Title: GM3 16:0

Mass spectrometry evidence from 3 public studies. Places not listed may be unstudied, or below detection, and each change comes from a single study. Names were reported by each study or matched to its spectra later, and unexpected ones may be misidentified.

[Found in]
* epididymal adipose tissue (Mus musculus): 1 study
* liver (Mus musculus): 1 study
* entorhinal cortex (Mus musculus): 1 study
* primary visual cortex (Mus musculus): 1 study